cryba1l1 Crystallin, beta A1, like, Danio rerio [Q567D9]

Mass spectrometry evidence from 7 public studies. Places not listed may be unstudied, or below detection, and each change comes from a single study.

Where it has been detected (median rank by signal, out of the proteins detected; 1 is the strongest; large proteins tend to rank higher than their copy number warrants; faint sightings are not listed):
larva: no. 290 of 3700 (2 studies, 44 to 530)
embryo: no. 240 of 1000 (2 studies, 200 to 280)
eye: no. 450 of 1700 (2 studies, 72 to 820)

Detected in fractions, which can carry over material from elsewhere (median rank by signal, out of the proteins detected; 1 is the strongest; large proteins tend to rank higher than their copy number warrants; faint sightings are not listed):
lens, cortex: no. 26 of 1600 (1 study)
lens, nucleus: no. 27 of 1500 (1 study)

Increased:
whole eyes of adult zebrafish; bbs1 knockout vs wild type: 5.9x (n=4)

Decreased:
deyolked whole zebrafish larvae; eif2b3 knockout vs wild type: 2.2x (n=3)